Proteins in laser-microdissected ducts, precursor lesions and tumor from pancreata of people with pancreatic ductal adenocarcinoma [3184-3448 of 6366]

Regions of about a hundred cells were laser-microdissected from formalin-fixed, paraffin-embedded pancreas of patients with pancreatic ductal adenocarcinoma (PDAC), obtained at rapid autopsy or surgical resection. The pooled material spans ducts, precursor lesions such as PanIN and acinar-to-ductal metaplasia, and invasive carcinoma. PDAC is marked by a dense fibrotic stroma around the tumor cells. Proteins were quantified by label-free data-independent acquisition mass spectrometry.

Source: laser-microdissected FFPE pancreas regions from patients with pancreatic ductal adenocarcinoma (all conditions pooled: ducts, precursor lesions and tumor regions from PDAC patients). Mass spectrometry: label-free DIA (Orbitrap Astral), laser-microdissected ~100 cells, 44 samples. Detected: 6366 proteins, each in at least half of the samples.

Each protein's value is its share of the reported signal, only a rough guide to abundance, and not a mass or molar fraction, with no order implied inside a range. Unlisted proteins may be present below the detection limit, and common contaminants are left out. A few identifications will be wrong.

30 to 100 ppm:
AAAS (Aladin); ABCB7 (Iron-sulfur clusters transporter ABCB7, mitochondrial); ACP2 (Lysosomal acid phosphatase); ACSS2 (Acetyl-coenzyme A synthetase, cytoplasmic); ACY1 (Aminoacylase-1); AGFG2 (Arf-GAP domain and FG repeat-containing protein 2); AKAP17A (A-kinase anchor protein 17A); AKT1 (RAC-alpha serine/threonine-protein kinase); ALDH3B1 (Aldehyde dehydrogenase family 3 member B1); ALG11 (GDP-Man:Man(3)GlcNAc(2)-PP-Dol alpha-1,2-mannosyltransferase); ALOX5 (Polyunsaturated fatty acid 5-lipoxygenase); ANXA9 (Annexin A9).
APIP (Methylthioribulose-1-phosphate dehydratase); ARAP3 (Arf-GAP with Rho-GAP domain, ANK repeat and PH domain-containing protein 3); ARHGEF2 (Rho guanine nucleotide exchange factor 2); ARHGEF40 (Rho guanine nucleotide exchange factor 40); ARL6IP4 (ADP-ribosylation factor-like protein 6-interacting protein 4); ARMC1 (Armadillo repeat-containing protein 1); ASMTL (Probable bifunctional dTTP/UTP pyrophosphatase/methyltransferase protein); ATG7 (Ubiquitin-like modifier-activating enzyme ATG7); ATP2C1 (Calcium-transporting ATPase type 2C member 1); ATP9A (Probable phospholipid-transporting ATPase IIA); ATRX (Transcriptional regulator ATRX); BAIAP2 (BAR/IMD domain-containing adapter protein 2).
BASP1 (Brain acid soluble protein 1); BCAS1 (Breast carcinoma-amplified sequence 1); BCL7C (B-cell CLL/lymphoma 7 protein family member C); BLOC1S2 (Biogenesis of lysosome-related organelles complex 1 subunit 2); BNIP1 (Vesicle transport protein SEC20); BPHL (Serine hydrolase BPHL); BPNT2 (Golgi-resident adenosine 3',5'-bisphosphate 3'-phosphatase); BUD23 (18S rRNA (guanine-N(7))-methyltransferase); C11orf98 (Uncharacterized protein C11orf98); C17orf75 (Protein Njmu-R1); C6 (Complement component C6); CACNA2D1 (Voltage-dependent calcium channel subunit alpha-2/delta-1).
CAPN7 (Calpain-7); CARD19 (Caspase recruitment domain-containing protein 19); CARM1 (Histone-arginine methyltransferase CARM1); CARS2 (Probable cysteine--tRNA ligase, mitochondrial); CASP8 (Caspase-8); CD276 (CD276 antigen); CDC16 (Cell division cycle protein 16 homolog); CDC42EP1 (Cdc42 effector protein 1); CDK1 (Cyclin-dependent kinase 1); CETN2 (Centrin-2); CFAP20 (Cilia- and flagella-associated protein 20); CHCHD4 (Mitochondrial intermembrane space import and assembly protein 40).
CHMP4C (Charged multivesicular body protein 4c); CLIP1 (CAP-Gly domain-containing linker protein 1); CLPTM1L (Lipid scramblase CLPTM1L); CMPK2 (UMP-CMP kinase 2, mitochondrial); CNOT2 (CCR4-NOT transcription complex subunit 2); CNOT3 (CCR4-NOT transcription complex subunit 3); CNTN1 (Contactin-1); COG8 (Conserved oligomeric Golgi complex subunit 8); COMMD5 (COMM domain-containing protein 5); CORO2A (Coronin-2A); CRABP2 (Cellular retinoic acid-binding protein 2); CTPS1 (CTP synthase 1).
CTSA (Lysosomal protective protein); CYGB (Cytoglobin); CYP3A5 (Cytochrome P450 3A5); DDX47 (Probable ATP-dependent RNA helicase DDX47); DDX60 (Probable ATP-dependent RNA helicase DDX60); DERPC (Decreased expression in renal and prostate cancer protein); DHX36 (ATP-dependent DNA/RNA helicase DHX36); DIP2B (Disco-interacting protein 2 homolog B); DNAJB6 (DnaJ homolog subfamily B member 6); DNAJC1 (DnaJ homolog subfamily C member 1); DNTTIP2 (Deoxynucleotidyltransferase terminal-interacting protein 2); DTX3L (E3 ubiquitin-protein ligase DTX3L).
DUT (Deoxyuridine 5'-triphosphate nucleotidohydrolase, mitochondrial); EEF1A2 (Elongation factor 1-alpha 2); EFEMP2 (EGF-containing fibulin-like extracellular matrix protein 2); EIF2B2 (Translation initiation factor eIF2B subunit beta); ELP3 (Elongator complex protein 3); EMC3 (ER membrane protein complex subunit 3); EML3 (Echinoderm microtubule-associated protein-like 3); ENOPH1 (Enolase-phosphatase E1); ERBIN (Erbin); EXOC5 (Exocyst complex component 5); EXOSC6 (Exosome complex component MTR3); EXOSC8 (Exosome complex component RRP43).
FBP2 (Fructose-1,6-bisphosphatase isozyme 2); FCGBP (IgGFc-binding protein); FLAD1 (FAD synthase); FMO5 (Flavin-containing monooxygenase 5); FMR1 (Fragile X messenger ribonucleoprotein 1); FRAS1 (Extracellular matrix organizing protein FRAS1); GEMIN5 (Gem-associated protein 5); GET4 (Golgi to ER traffic protein 4 homolog); GNE (Bifunctional UDP-N-acetylglucosamine 2-epimerase/N-acetylmannosamine kinase); GPNMB (Transmembrane glycoprotein NMB); GPR107 (Protein GPR107); GRWD1 (Glutamate-rich WD repeat-containing protein 1).
GTF3C2 (General transcription factor 3C polypeptide 2); GTF3C3 (General transcription factor 3C polypeptide 3); GTF3C5 (General transcription factor 3C polypeptide 5); GYS1 (Glycogen [starch] synthase, muscle); HAL (Histidine ammonia-lyase); HAPLN3 (Hyaluronan and proteoglycan link protein 3); HCLS1 (Hematopoietic lineage cell-specific protein); HGH1 (Protein HGH1 homolog); HK2 (Hexokinase-2); HLA-DQB1 (HLA class II histocompatibility antigen, DQ beta 1 chain); HMGCS1 (Hydroxymethylglutaryl-CoA synthase, cytoplasmic); HOOK3 (Protein Hook homolog 3).
HRG (Histidine-rich glycoprotein); HSPA4L (Heat shock 70 kDa protein 4L); IDI1 (Isopentenyl-diphosphate Delta-isomerase 1); IFIT1 (Antiviral innate immune response effector IFIT1); IKBKB (Inhibitor of nuclear factor kappa-B kinase subunit beta); IL1RN (Interleukin-1 receptor antagonist protein); ILK (Scaffold protein ILK); IRAK4 (Interleukin-1 receptor-associated kinase 4); IRF2BP1 (Interferon regulatory factor 2-binding protein 1); IRF2BPL (Probable E3 ubiquitin-protein ligase IRF2BPL); IRF6 (Interferon regulatory factor 6); ITPK1 (Inositol-tetrakisphosphate 1-kinase).
IWS1 (Protein IWS1 homolog); KIFBP (KIF-binding protein); KPNA4 (Importin subunit alpha-3); L3HYPDH (Trans-3-hydroxy-L-proline dehydratase); LAMA3 (Laminin subunit alpha-3); LARP7 (La-related protein 7); LENG9 (Leukocyte receptor cluster member 9); LGALS8 (Galectin-8); MAIP1 (m-AAA protease-interacting protein 1, mitochondrial); MAN2C1 (Alpha-mannosidase 2C1); MANSC1 (MANSC domain-containing protein 1); MAPRE3 (Microtubule-associated protein RP/EB family member 3).
MBNL1 (Muscleblind-like protein 1); MCRIP1 (Mapk-regulated corepressor-interacting protein 1); ME1 (NADP-dependent malic enzyme); MEMO1 (Protein MEMO1); MGAT1 (Alpha-1,3-mannosyl-glycoprotein 2-beta-N-acetylglucosaminyltransferase); MGAT2 (Alpha-1,6-mannosyl-glycoprotein 2-beta-N-acetylglucosaminyltransferase); MICAL1 ([F-actin]-monooxygenase MICAL1); MICAL2 ([F-actin]-monooxygenase MICAL2); MICALL1 (MICAL-like protein 1); MIX23 (Protein MIX23); MKRN2 (E3 ubiquitin-protein ligase makorin-2); MOB4 (MOB-like protein phocein).
MON2 (Protein MON2 homolog); MOV10 (Helicase MOV-10); MPG (DNA-3-methyladenine glycosylase); MRPL10 (Large ribosomal subunit protein uL10m); MRPL17 (Large ribosomal subunit protein bL17m); MRPL49 (Large ribosomal subunit protein mL49); MRPS2 (Small ribosomal subunit protein uS2m); MTM1 (Myotubularin); MVD (Diphosphomevalonate decarboxylase); MYO5A (Unconventional myosin-Va); MYOM1 (Myomesin-1); NARS2 (Asparaginyl-tRNA synthetase).
NAXD (ATP-dependent (S)-NAD(P)H-hydrate dehydratase); NCOR2 (Nuclear receptor corepressor 2); NDUFA11 (NADH dehydrogenase [ubiquinone] 1 alpha subcomplex subunit 11); NDUFB8 (NADH dehydrogenase [ubiquinone] 1 beta subcomplex subunit 8, mitochondrial); NELFA (Negative elongation factor A); NIFK (MKI67 FHA domain-interacting nucleolar phosphoprotein); NOL7 (U3 small nucleolar RNA-associated protein NOL7); NOSIP (Nitric oxide synthase-interacting protein); NR2F2 (COUP transcription factor 2); NRCAM (Neuronal cell adhesion molecule); NUDT19 (Acyl-coenzyme A diphosphatase NUDT19); NUDT4 (Diphosphoinositol polyphosphate phosphohydrolase 2).
PAK1IP1 (p21-activated protein kinase-interacting protein 1); PARN (Poly(A)-specific ribonuclease PARN); PARP9 (Protein mono-ADP-ribosyltransferase PARP9); PDP1 ([Pyruvate dehydrogenase [acetyl-transferring]]-phosphatase 1, mitochondrial); PHIP (PH-interacting protein); PI4K2A (Phosphatidylinositol 4-kinase type 2-alpha); PIGT (GPI-anchor transamidase component PIGT); POLR2H (DNA-directed RNA polymerases I, II, and III subunit RPABC3); POLR2L (DNA-directed RNA polymerases I, II, and III subunit RPABC5); PPIF (Peptidyl-prolyl cis-trans isomerase F, mitochondrial); PPIG (Peptidyl-prolyl cis-trans isomerase G); PPP1R21 (Protein phosphatase 1 regulatory subunit 21).
PPP1R9B (Neurabin-2); PRAG1 (Inactive tyrosine-protein kinase PRAG1); PRB1 (Basic salivary proline-rich protein 1); PRKCI (Protein kinase C iota type); PROS1 (Vitamin K-dependent protein S); PSMG1 (Proteasome assembly chaperone 1); PTCD3 (Small ribosomal subunit protein mS39); PTGR2 (Prostaglandin reductase 2); PTGR3 (Prostaglandin reductase 3); PUS7 (Pseudouridylate synthase 7 homolog); PWP2 (Periodic tryptophan protein 2 homolog); PYCR1 (Pyrroline-5-carboxylate reductase 1, mitochondrial).
PYCR3 (Pyrroline-5-carboxylate reductase 3); QNG1 (Queuosine 5'-phosphate N-glycosylase/hydrolase); RAB22A (Ras-related protein Rab-22A); RAI14 (Ankycorbin); RBM27 (RNA-binding protein 27); REEP6 (Receptor expression-enhancing protein 6); RGS18 (Regulator of G-protein signaling 18); RHBDF1 (Inactive rhomboid protein 1); RIOX2 (Ribosomal oxygenase 2); RNASEH2C (Ribonuclease H2 subunit C); SAA1 (Serum amyloid A-1 protein); SCAMP3 (Secretory carrier-associated membrane protein 3).
SCO2 (Protein SCO2 homolog, mitochondrial); SCPEP1 (Retinoid-inducible serine carboxypeptidase); SEC24B (Protein transport protein Sec24B); SEC62 (Translocation protein SEC62); SELENOF (Selenoprotein F); SHROOM3 (Protein Shroom3); SIGIRR (Single Ig IL-1-related receptor); SLC30A9 (Proton-coupled zinc antiporter SLC30A9, mitochondrial); SLC67A1 (Solute carrier family 67 member A1); SMCHD1 (Structural maintenance of chromosomes flexible hinge domain-containing protein 1); SPNS1 (Protein spinster homolog 1); SPTLC2 (Serine palmitoyltransferase 2).
SRPX (Sushi repeat-containing protein SRPX); STAG2 (Cohesin subunit SA-2); STAM (Signal transducing adapter molecule 1); STXBP2 (Syntaxin-binding protein 2); SUGP2 (SURP and G-patch domain-containing protein 2); SULT2B1 (Sulfotransferase 2B1); SUPT4H1 (Transcription elongation factor SPT4); SUSD2 (Sushi domain-containing protein 2); TACO1 (Translational activator of cytochrome c oxidase 1); TARS2 (Threonine--tRNA ligase, mitochondrial); TBC1D2B (TBC1 domain family member 2B); TBC1D4 (TBC1 domain family member 4).
TBCD (Tubulin-specific chaperone D); TBK1 (Serine/threonine-protein kinase TBK1); TCF25 (Ribosome quality control complex subunit TCF25); TERF2IP (Telomeric repeat-binding factor 2-interacting protein 1); THOC5 (THO complex subunit 5); THOC6 (THO complex subunit 6); TMEM165 (Putative divalent cation/proton antiporter TMEM165); TMEM209 (Transmembrane protein 209); TMOD2 (Tropomodulin-2); TNFAIP2 (Tumor necrosis factor alpha-induced protein 2); TOMM40 (Mitochondrial import receptor subunit TOM40 homolog); TOR1A (Torsin-1A).
TPMT (Thiopurine S-methyltransferase); TPPP3 (Tubulin polymerization-promoting protein family member 3); TRIP12 (E3 ubiquitin-protein ligase TRIP12); TRPM4 (Transient receptor potential cation channel subfamily M member 4); TXN2 (Thioredoxin, mitochondrial); TXNRD2 (Thioredoxin reductase 2, mitochondrial); UBE2E3 (Ubiquitin-conjugating enzyme E2 E3); UBE3A (Ubiquitin-protein ligase E3A); UBE4A (Ubiquitin conjugation factor E4 A); UBQLN2 (Ubiquilin-2); USE1 (Vesicle transport protein USE1); USP15 (Ubiquitin carboxyl-terminal hydrolase 15).
USP47 (Ubiquitin carboxyl-terminal hydrolase 47); VBP1 (Prefoldin subunit 3); VPS11 (Vacuolar protein sorting-associated protein 11 homolog); VPS35L (VPS35 endosomal protein-sorting factor-like); WDR33 (pre-mRNA 3' end processing protein WDR33); WDR37 (WD repeat-containing protein 37); WDR75 (WD repeat-containing protein 75); XRN1 (5'-3' exoribonuclease 1); YARS2 (Tyrosine--tRNA ligase, mitochondrial); ZC3H4 (Zinc finger CCCH domain-containing protein 4); ZFYVE19 (Abscission/NoCut checkpoint regulator); ZG16B (Pancreatic adenocarcinoma up-regulated factor).
ZW10 (Centromere/kinetochore protein zw10 homolog).